Targeted metabolite panel of whole young female Drosophila simulans

Virgin female Drosophila simulans from several separate lines were reared on banana medium and frozen whole at 5 days after eclosion. Small polar metabolites were extracted with water and methanol and measured by targeted HILIC LC-MS/MS in multiple-reaction-monitoring mode. D. simulans is a close sister species of D. melanogaster.

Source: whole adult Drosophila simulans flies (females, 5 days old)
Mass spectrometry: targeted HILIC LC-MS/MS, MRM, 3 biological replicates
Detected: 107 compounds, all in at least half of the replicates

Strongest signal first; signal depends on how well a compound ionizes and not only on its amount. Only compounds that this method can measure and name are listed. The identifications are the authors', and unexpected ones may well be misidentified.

Proline; Histidine; Arginine; Hexose phosphate; Glutamine; CAR 2:0; AMP; Adenosine; Choline; 1-Methyladenosine; Glutamic acid.
Histamine; Uric acid; Sucrose; Xanthurenic acid; Glucose; Carnitine; Taurine; Lysine; Alanine; Inosine; Phenylalanine.
Succinic acid; Leucine; Adenine; Tyrosine; Serine; Guanosine; Isoleucine; Glutathione; Pipecolic acid; Asparagine; Tryptophan.
3-Hydroxykynurenine; Pantothenic acid; Kynurenine; Glycerol 3-phosphate; 5-Aminovaleric acid; 4-Pyridoxic acid; Acetylcholine; Methionine; Ribose 5-phosphate; IMP; Xanthine.
2-Oxoglutaric acid; 2-Hydroxyglutaric acid; Lactic acid; Threonine; Valine; Aspartic acid; Trimethylamine; Putrescine; Ornithine; 4-Hydroxybutyric acid; Cytidine.
Glycine; Pyruvic acid; Xanthosine; Glutathione disulfide; Dimethylglycine; 1-Methylhistidine or 3-Methylhistidine; Glyceraldehyde 3-phosphate; Uridine; Benzoic acid; Azelaic acid; Biotin.
Agmatine; Isovaleric acid; 3-Aminoisobutyric acid; Hypoxanthine; Sorbitol; Anthranilic acid; Citrulline; CMP; Acetoacetic acid; Allantoin; Glyceric acid.
Nicotinamide; Cadaverine; Cystine; Inositol; Adipic acid; Glucuronic acid; ADP; Cysteinylglycine; Homovanillic acid; GMP; Nicotinic acid.
Oxaloacetic acid; Leucic acid; Uracil; Glyceraldehyde; Citraconic acid; Glutaric acid; Myristic acid; Linolenic acid; Fumaric acid; 2-Hydroxyisovaleric acid; Tryptamine.
Homocysteine; Heptadecanoic acid; Deoxycarnitine; Cystathionine; GABA; Sarcosine; dCMP; 3-Methyl-2-oxovaleric acid.

Proline, histidine and arginine dominate, followed by hexose phosphates, glutamine, acetylcarnitine and AMP. Xanthurenic acid, from the kynurenine route of tryptophan breakdown that also supplies eye pigments, is prominent.